# cs – Citrate synthase, Xenopus tropicalis

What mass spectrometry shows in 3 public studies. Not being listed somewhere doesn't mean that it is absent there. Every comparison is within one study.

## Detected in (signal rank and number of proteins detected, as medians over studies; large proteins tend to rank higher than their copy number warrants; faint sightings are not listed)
* embryo | no. 210 of 1900 (1 study)
* toe tip | no. 240 of 2300 (1 study)
* back skin | no. 280 of 2100 (1 study)
* toe tip with claw | no. 350 of 2100 (1 study)

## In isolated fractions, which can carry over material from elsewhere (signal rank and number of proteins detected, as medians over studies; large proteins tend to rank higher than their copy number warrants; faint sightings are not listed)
* skin, stratum corneum | no. 180 of 1200 (1 study)